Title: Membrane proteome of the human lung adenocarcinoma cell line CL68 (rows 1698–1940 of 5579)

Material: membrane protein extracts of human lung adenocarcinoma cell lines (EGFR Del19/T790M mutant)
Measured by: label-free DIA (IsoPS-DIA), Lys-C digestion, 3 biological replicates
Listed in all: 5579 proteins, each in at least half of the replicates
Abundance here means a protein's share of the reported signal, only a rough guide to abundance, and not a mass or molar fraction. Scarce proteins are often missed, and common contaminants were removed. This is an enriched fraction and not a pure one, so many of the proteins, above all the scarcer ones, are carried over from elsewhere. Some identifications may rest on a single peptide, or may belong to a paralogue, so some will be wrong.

rank	gene	protein name	share (ppm)	annotated in
1698	RARS2	Probable arginine--tRNA ligase, mitochondrial	55	mitochondrion
1699	EFNA5	Ephrin-A5	55	cell membrane and membrane
1700	DEGS1	Sphingolipid delta(4)-desaturase DES1	55	mitochondrion and endoplasmic reticulum
1701	SLC38A9	Neutral amino acid transporter 9	55	lysosome and late endosome membrane
1702	ARL15	ADP-ribosylation factor-like protein 15	55	
1703	ADIPOR1	Adiponectin receptor protein 1	55	cell membrane
1704	TMEM258	Dolichyl-diphosphooligosaccharide--protein glycosyltransferase subunit TMEM258	55	membrane and endoplasmic reticulum
1705	SCFD1	Sec1 family domain-containing protein 1	55	cytoplasm and endoplasmic reticulum
1706	AGRN	Agrin	55	secreted and extracellular space
1707	HSPH1	Heat shock protein 105 kDa	55	cytoplasm
1708	TMEM33	Transmembrane protein 33	54	endoplasmic reticulum and melanosome
1709	GFPT1	Glutamine--fructose-6-phosphate aminotransferase [isomerizing] 1	54	
1710	GNA12	Guanine nucleotide-binding protein subunit alpha-12	54	cell membrane and lateral cell membrane
1711	GNAZ	Guanine nucleotide-binding protein G(z) subunit alpha	54	membrane
1712	OXSR1	Serine/threonine-protein kinase OSR1	54	cytoplasm
1713	TMEM260	Protein O-mannosyl-transferase TMEM260	54	endoplasmic reticulum and membrane
1714	GOPC	Golgi-associated PDZ and coiled-coil motif-containing protein	54	cytoplasm and Golgi
1715	CD276	CD276 antigen	54	membrane
1716	NPEPPS	Puromycin-sensitive aminopeptidase	54	cytoplasm and cytosol
1717	FAM98B	Protein FAM98B	54	nucleus and cytoplasm
1718	TMEM222	Transmembrane protein 222	54	membrane and cell projection
1719	MDH1	Malate dehydrogenase, cytoplasmic	54	cytoplasm and cytosol
1720	MRPL18	Large ribosomal subunit protein uL18m	54	mitochondrion
1721	CDK1	Cyclin-dependent kinase 1	54	nucleus and cytoplasm
1722	SRRT	Serrate RNA effector molecule homolog	54	nucleus and nucleoplasm
1723	ATP6V1A	V-type proton ATPase catalytic subunit A	54	cytoplasm and cytosol
1724	DENND11	DENN domain-containing protein 11	54	
1725	HNRNPH1	Heterogeneous nuclear ribonucleoprotein H	53	nucleus and nucleoplasm
1726	TPCN1	Two pore channel protein 1	53	lysosome and endosome membrane
1727	GET3	ATPase GET3	53	cytoplasm and endoplasmic reticulum
1728	GARS1	Glycine--tRNA ligase	53	cytoplasm and cell projection
1729	CLIC4	Chloride intracellular channel protein 4	53	cytoplasm and cytoskeleton
1730	UGDH	UDP-glucose 6-dehydrogenase	53	
1731	PTP4A1	Protein tyrosine phosphatase type IVA 1	53	cell membrane and early endosome
1732	RAB3GAP2	Rab3 GTPase-activating protein non-catalytic subunit	53	cytoplasm and endoplasmic reticulum
1733	IDH1	Isocitrate dehydrogenase [NADP] cytoplasmic	53	cytoplasm and cytosol
1734	SLC25A40	Mitochondrial glutathione transporter SLC25A40	53	mitochondrion
1735	OGFOD3	2-oxoglutarate and iron-dependent oxygenase domain-containing protein 3	53	membrane
1736	SDC4	Syndecan-4	53	membrane and secreted
1737	NEMF	Ribosome quality control complex subunit NEMF	53	cytoplasm and cytosol
1738	SPTBN2	Spectrin beta chain, non-erythrocytic 2	53	cytoplasm and cytoskeleton
1739	ZW10	Centromere/kinetochore protein zw10 homolog	52	cytoplasm and endoplasmic reticulum
1740	FAM3A	Protein FAM3A	52	secreted
1741	CYP2S1	Cytochrome P450 2S1	52	endoplasmic reticulum and microsome membrane
1742	NUP133	Nuclear pore complex protein Nup133	52	nucleus and nuclear pore complex
1743	SQSTM1	Sequestosome-1	52	cytoplasmic vesicle and autophagosome
1744	GMPS	GMP synthase [glutamine-hydrolyzing]	52	cytoplasm and cytosol
1745	PLD3	5'-3' exonuclease PLD3	52	endoplasmic reticulum and lysosome
1746	DDR1	Epithelial discoidin domain-containing receptor 1	52	cell membrane and secreted
1747	TFAM	Transcription factor A, mitochondrial	52	mitochondrion
1748	DNAJB12	DnaJ homolog subfamily B member 12	52	endoplasmic reticulum and nucleus
1749	HADH	Hydroxyacyl-coenzyme A dehydrogenase, mitochondrial	52	mitochondrion
1750	UGGT2	UDP-glucose:glycoprotein glucosyltransferase 2	52	endoplasmic reticulum
1751	ATP5MF	ATP synthase F(0) complex subunit f, mitochondrial	52	mitochondrion
1752	PAM	Peptidyl-glycine alpha-amidating monooxygenase	52	cytoplasmic vesicle and secretory vesicle membrane
1753	IL18R1	Interleukin-18 receptor 1	52	membrane
1754	SERBP1	SERPINE1 mRNA-binding protein 1	52	cytoplasm and nucleus
1755	MBTPS1	Membrane-bound transcription factor site-1 protease	52	endoplasmic reticulum and Golgi
1756	HNRNPL	Heterogeneous nuclear ribonucleoprotein L	52	nucleus and nucleoplasm
1757	KARS1	Lysine--tRNA ligase	52	cytoplasm and cytosol
1758	TRMT10C	tRNA methyltransferase 10 homolog C	52	mitochondrion
1759	LAMTOR4	Ragulator complex protein LAMTOR4	52	lysosome
1760	NAP1L1	Nucleosome assembly protein 1-like 1	51	nucleus and melanosome
1761	SEMA3A	Semaphorin-3A	51	secreted
1762	UBE4A	Ubiquitin conjugation factor E4 A	51	cytoplasm
1763	VANGL2	Vang-like protein 2	51	cell membrane
1764	INF2	Inverted formin-2	51	cytoplasm and perinuclear region
1765	CTBP1	C-terminal-binding protein 1	51	cytoplasm and nucleus
1766	VPS13C	Intermembrane lipid transfer protein VPS13C	51	mitochondrion and lipid droplet
1767	DHRS1	Dehydrogenase/reductase SDR family member 1	51	endoplasmic reticulum
1768	EHHADH	Peroxisomal bifunctional enzyme	51	peroxisome
1769	TNPO1	Transportin-1	51	cytoplasm and nucleus
1770	ABCF2	ATP-binding cassette sub-family F member 2	51	
1771	ARMC10	Armadillo repeat-containing protein 10	51	endoplasmic reticulum and mitochondrion
1772	DDRGK1	DDRGK domain-containing protein 1	51	endoplasmic reticulum
1773	SEPTIN10	Septin-10	51	cytoplasm and cytoskeleton
1774	TINAGL1	Tubulointerstitial nephritis antigen-like	51	secreted
1775	SNTB2	Beta-2-syntrophin	51	membrane and cytoplasmic vesicle
1776	IPO5	Importin-5	51	cytoplasm and nucleus
1777	NEFL	Neurofilament light polypeptide	51	cell projection and axon
1778	HARS1	Histidine--tRNA ligase, cytoplasmic	50	cytoplasm
1779	SLTM	SAFB-like transcription modulator	50	nucleus
1780	SLC35B3	Adenosine 3'-phospho 5'-phosphosulfate transporter 2	50	Golgi
1781	PKD2	Polycystin-2	50	cell projection and cilium membrane
1782	PRPF8	Pre-mRNA-processing-splicing factor 8	50	nucleus
1783	CTTN	Src substrate cortactin	50	cytoplasm and cytoskeleton
1784	PITPNB	Phosphatidylinositol transfer protein beta isoform	50	Golgi and endoplasmic reticulum
1785	CAPN1	Calpain-1 catalytic subunit	50	cytoplasm and cell membrane
1786	MARCHF6	E3 ubiquitin-protein ligase MARCHF6	50	endoplasmic reticulum
1787	ZDHHC6	Palmitoyltransferase ZDHHC6	50	endoplasmic reticulum
1788	EIF3B	Eukaryotic translation initiation factor 3 subunit B	50	cytoplasm and stress granule
1789	DDX56	Probable ATP-dependent RNA helicase DDX56	50	nucleus and nucleolus
1790	HARS2	Histidine--tRNA ligase, mitochondrial	50	mitochondrion
1791	ARHGAP1	Rho GTPase-activating protein 1	50	cytoplasm
1792	PAK1IP1	p21-activated protein kinase-interacting protein 1	50	nucleus and nucleolus
1793	LLGL2	LLGL scribble cell polarity complex component 2	50	cytoplasm
1794	ANTXR2	Anthrax toxin receptor 2	50	cell membrane and endoplasmic reticulum
1795	KIRREL1	Kin of IRRE-like protein 1	50	cell membrane
1796	ARMC1	Armadillo repeat-containing protein 1	50	cytoplasm and mitochondrion
1797	LDAH	Lipid droplet-associated hydrolase	49	lipid droplet and endoplasmic reticulum
1798	CLCN3	H(+)/Cl(-) exchange transporter 3	49	early endosome membrane and late endosome membrane
1799	HEG1	Protein HEG homolog 1	49	cell membrane and cell junction
1800	SF3A1	Splicing factor 3A subunit 1	49	nucleus
1801	RANBP2	E3 SUMO-protein ligase RanBP2	49	nucleus and nuclear pore complex
1802	TRPM7	Transient receptor potential cation channel subfamily M member 7	49	cell membrane and cytoplasmic vesicle membrane
1803	B4GALT4	Beta-1,4-galactosyltransferase 4	49	Golgi and secreted
1804	SNX14	Sorting nexin-14	49	lysosome and late endosome membrane
1805	TMEM68	DGAT1/2-independent enzyme synthesizing storage lipids	49	endoplasmic reticulum
1806	MSMO1	Methylsterol monooxygenase 1	49	endoplasmic reticulum
1807	GNG10	Guanine nucleotide-binding protein G(I)/G(S)/G(O) subunit gamma-10	49	cell membrane
1808	SDHB	Succinate dehydrogenase [ubiquinone] iron-sulfur subunit, mitochondrial	49	mitochondrion
1809	SNRPB/SNRPN	Small nuclear ribonucleoprotein-associated proteins B and B'	49	cytoplasm and cytosol
1810	AKAP1	A-kinase anchor protein 1, mitochondrial	49	mitochondrion
1811	TMPPE	Transmembrane protein with metallophosphoesterase domain	49	membrane
1812	CDK5RAP3	CDK5 regulatory subunit-associated protein 3	49	endoplasmic reticulum and cytoplasm
1813	EDNRA	Endothelin-1 receptor	49	cell membrane
1814	MGAT2	Alpha-1,6-mannosyl-glycoprotein 2-beta-N-acetylglucosaminyltransferase	49	Golgi
1815	RMND1	Required for meiotic nuclear division protein 1 homolog	49	mitochondrion
1816	NSUN5	28S rRNA (cytosine-C(5))-methyltransferase	49	nucleus and nucleolus
1817	ALDH6A1	Methylmalonate-semialdehyde/malonate-semialdehyde dehydrogenase [acylating], mitochondrial	49	mitochondrion
1818	RHBDD2	Rhomboid domain-containing protein 2	49	Golgi
1819	ACOT7	Cytosolic acyl coenzyme A thioester hydrolase	49	cytoplasm and cytosol
1820	TARS1	Threonine--tRNA ligase 1, cytoplasmic	48	cytoplasm
1821	PRKCB	Protein kinase C beta type	48	cytoplasm and nucleus
1822	CCAR2	Cell cycle and apoptosis regulator protein 2	48	nucleus and cytoplasm
1823	TENM4	Teneurin-4	48	cell membrane and cell projection
1824	MUL1	Mitochondrial ubiquitin ligase activator of NFKB 1	48	mitochondrion and peroxisome
1825	TEX2	Testis-expressed protein 2	48	endoplasmic reticulum and nucleus
1826	USE1	Vesicle transport protein USE1	48	endoplasmic reticulum
1827	NTPCR	Cancer-related nucleoside-triphosphatase	48	
1828	DIP2A	Disco-interacting protein 2 homolog A	48	cell membrane and mitochondrion
1829	TRPA1	Transient receptor potential cation channel subfamily A member 1	48	cell membrane
1830	THBS1	Thrombospondin-1	48	secreted and cell surface
1831	UQCRQ	Cytochrome b-c1 complex subunit 8	48	mitochondrion
1832	CHST14	Carbohydrate sulfotransferase 14	48	Golgi
1833	TIMM21	Mitochondrial import inner membrane translocase subunit Tim21	48	mitochondrion
1834	PROM2	Prominin-2	48	apical cell membrane and basolateral cell membrane
1835	DDX23	Probable ATP-dependent RNA helicase DDX23	48	nucleus and chromosome
1836	SLC6A9	Sodium- and chloride-dependent glycine transporter 1	48	cell membrane
1837	GET1	Guided entry of tail-anchored proteins factor 1	48	endoplasmic reticulum
1838	PRPF38A	Pre-mRNA-splicing factor 38A	48	nucleus
1839	PTPMT1	Phosphatidylglycerophosphatase and protein-tyrosine phosphatase 1	48	mitochondrion
1840	PIGH	Phosphatidylinositol N-acetylglucosaminyltransferase subunit H	48	cytoplasm
1841	MTG1	Mitochondrial ribosome-associated GTPase 1	48	mitochondrion
1842	CYCS	Cytochrome c	48	mitochondrion
1843	MANSC1	MANSC domain-containing protein 1	47	membrane
1844	MCM6	DNA replication licensing factor MCM6	47	nucleus and chromosome
1845	SYT1	Synaptotagmin-1	47	cytoplasmic vesicle and secretory vesicle membrane
1846	MRPL51	Large ribosomal subunit protein mL51	47	mitochondrion
1847	HDGF	Hepatoma-derived growth factor	47	nucleus and cytoplasm
1848	RALY	RNA-binding protein Raly	47	nucleus
1849	CA12	Carbonic anhydrase 12	47	membrane and cell membrane
1850	USP10	Ubiquitin carboxyl-terminal hydrolase 10	47	cytoplasm and nucleus
1851	PLPP2	Phospholipid phosphatase 2	47	membrane and cell membrane
1852	IGF2BP2	Insulin-like growth factor 2 mRNA-binding protein 2	47	nucleus and cytoplasm
1853	SRSF1	Serine/arginine-rich splicing factor 1	47	cytoplasm and nucleus
1854	GOLGA4	Golgin subfamily A member 4	47	cytoplasm and Golgi
1855	GNB4	Guanine nucleotide-binding protein subunit beta-4	47	
1856	MTNAP1	Mitochondrial nucleoid-associated protein 1	47	mitochondrion
1857	UBAC1	Ubiquitin-associated domain-containing protein 1	47	cytoplasm
1858	FBXO16	F-box only protein 16	47	
1859	TMEM179B	Transmembrane protein 179B	47	membrane
1860	SEPTIN11	Septin-11	47	cytoplasm and cytoskeleton
1861	STARD3	StAR-related lipid transfer protein 3	47	late endosome membrane
1862	SMC2	Structural maintenance of chromosomes protein 2	47	nucleus and cytoplasm
1863	NME2	Nucleoside diphosphate kinase B	47	cytoplasm and cell projection
1864	PRKACA	cAMP-dependent protein kinase catalytic subunit alpha	47	cytoplasm and cell membrane
1865	MRPL42	Large ribosomal subunit protein mL42	47	mitochondrion
1866	HLA-B	HLA class I histocompatibility antigen, B alpha chain	47	cell membrane and endoplasmic reticulum
1867	NAPG	Gamma-soluble NSF attachment protein	47	membrane and Golgi
1868	VRK2	Serine/threonine-protein kinase VRK2	47	cytoplasm and endoplasmic reticulum
1869	RPS10	Small ribosomal subunit protein eS10	47	cytoplasm and nucleus
1870	GPR39	G-protein coupled receptor 39	47	cell membrane
1871	TLCD4	TLC domain-containing protein 4	46	membrane
1872	LSG1	Large subunit GTPase 1 homolog	46	cytoplasm and endoplasmic reticulum
1873	CDH3	Cadherin-3	46	cell membrane
1874	NDUFA7	NADH dehydrogenase [ubiquinone] 1 alpha subcomplex subunit 7	46	mitochondrion
1875	FZD2	Frizzled-2	46	membrane and cell membrane
1876	PRDX4	Peroxiredoxin-4	46	cytoplasm and endoplasmic reticulum
1877	ACADS	Short-chain specific acyl-CoA dehydrogenase, mitochondrial	46	mitochondrion
1878	MCM4	DNA replication licensing factor MCM4	46	nucleus and chromosome
1879	CAPRIN1	Caprin-1	46	cytoplasm and cytoplasmic ribonucleoprotein granule
1880	PTPRK	Receptor-type tyrosine-protein phosphatase kappa	46	cell junction and adherens junction
1881	NDUFB8	NADH dehydrogenase [ubiquinone] 1 beta subcomplex subunit 8, mitochondrial	46	mitochondrion
1882	BID	BH3-interacting domain death agonist	46	cytoplasm and mitochondrion
1883	PACSIN3	Protein kinase C and casein kinase substrate in neurons protein 3	46	cytoplasm and cell membrane
1884	UBE2J2	Ubiquitin-conjugating enzyme E2 J2	46	endoplasmic reticulum
1885	CD274	Programmed cell death 1 ligand 1	46	cell membrane and early endosome membrane
1886	INPPL1	Phosphatidylinositol 3,4,5-trisphosphate 5-phosphatase 2	46	cytoplasm and cytosol
1887	MRPL39	Large ribosomal subunit protein mL39	46	mitochondrion
1888	GLIPR2	Golgi-associated plant pathogenesis-related protein 1	46	Golgi
1889	NAPA	Alpha-soluble NSF attachment protein	46	cell membrane
1890	GBA1	Lysosomal acid glucosylceramidase	46	lysosome
1891	PSMA1	Proteasome subunit alpha type-1	46	cytoplasm and nucleus
1892	MREG	Melanoregulin	46	apical cell membrane and melanosome membrane
1893	UBAC2	Ubiquitin-associated domain-containing protein 2	45	endoplasmic reticulum
1894	TOMM20	Mitochondrial import receptor subunit TOM20 homolog	45	mitochondrion
1895	EPB41L2	Band 4.1-like protein 2	45	cytoplasm and cytoskeleton
1896	EIF4G2	Eukaryotic translation initiation factor 4 gamma 2	45	
1897	TYRO3	Tyrosine-protein kinase receptor TYRO3	45	cell membrane
1898	LAMC2	Laminin subunit gamma-2	45	secreted and extracellular space
1899	SLC25A30	Kidney mitochondrial carrier protein 1	45	mitochondrion
1900	POLR2L	DNA-directed RNA polymerases I, II, and III subunit RPABC5	45	nucleus and nucleolus
1901	SC5D	Lathosterol oxidase	45	endoplasmic reticulum
1902	PXMP2	Peroxisomal membrane protein 2	45	peroxisome
1903	SKIC3	Superkiller complex protein 3	45	cytoplasm and nucleus
1904	CYP39A1	24-hydroxycholesterol 7-alpha-hydroxylase	45	endoplasmic reticulum and microsome membrane
1905	GART	Trifunctional purine biosynthetic protein adenosine-3	45	
1906	SLC22A23	Solute carrier family 22 member 23	45	membrane
1907	RIT1	GTP-binding protein Rit1	45	cell membrane
1908	NLN	Neurolysin, mitochondrial	45	mitochondrion and cytoplasm
1909	NLGN4X/NLGN4Y	Neuroligin-4, X-linked	45	cell membrane and postsynaptic density membrane
1910	VTCN1	V-set domain-containing T-cell activation inhibitor 1	45	cell membrane
1911	AP3D1	AP-3 complex subunit delta-1	45	cytoplasm and Golgi
1912	HELLS	Lymphoid-specific helicase	45	nucleus
1913	ERBB3	Receptor tyrosine-protein kinase erbB-3	45	cell membrane and secreted
1914	LPCAT4	Lysophospholipid acyltransferase LPCAT4	45	endoplasmic reticulum
1915	COLGALT1	Procollagen galactosyltransferase 1	45	endoplasmic reticulum
1916	SIDT1	SID1 transmembrane family member 1	45	membrane
1917	TMEM45B	Transmembrane protein 45B	44	endosome membrane and lysosome
1918	CSNK1A1	Casein kinase I isoform alpha	44	cytoplasm and cytoskeleton
1919	FAM3B	Protein FAM3B	44	secreted
1920	OSMR	Oncostatin-M-specific receptor subunit beta	44	membrane
1921	NXF1	Nuclear RNA export factor 1	44	nucleus and nucleoplasm
1922	DNAJA1	DnaJ homolog subfamily A member 1	44	membrane and cytoplasm
1923	MYDGF	Myeloid-derived growth factor	44	secreted and endoplasmic reticulum
1924	SF3B3	Splicing factor 3B subunit 3	44	nucleus
1925	HSP90AA2P	Heat shock protein HSP 90-alpha A2	44	cytoplasm
1926	TNFRSF21	Tumor necrosis factor receptor superfamily member 21	44	cell membrane
1927	SCAP	Sterol regulatory element-binding protein cleavage-activating protein	44	endoplasmic reticulum and Golgi
1928	CTNNBL1	Beta-catenin-like protein 1	44	nucleus and cytoplasm
1929	WDR83OS	PAT complex subunit Asterix	44	endoplasmic reticulum
1930	FSCN1	Fascin	44	cytoplasm and cytosol
1931	VPS18	Vacuolar protein sorting-associated protein 18 homolog	44	late endosome membrane and lysosome
1932	ABHD6	Monoacylglycerol lipase ABHD6	44	late endosome membrane and lysosome
1933	PACS1	Phosphofurin acidic cluster sorting protein 1	44	Golgi
1934	COX11	Cytochrome c oxidase assembly protein COX11, mitochondrial	44	mitochondrion
1935	MACC1	Metastasis-associated in colon cancer protein 1	44	cytoplasm and nucleus
1936	CHD3	Chromodomain-helicase-DNA-binding protein 3	44	nucleus and pml body
1937	CDC37	Hsp90 co-chaperone Cdc37	44	cytoplasm
1938	YKT6	Synaptobrevin homolog YKT6	44	cytoplasm and cytosol
1939	MRPL28	Large ribosomal subunit protein bL28m	44	mitochondrion
1940	FXR1	RNA-binding protein FXR1	44	cytoplasm and cytoplasmic ribonucleoprotein granule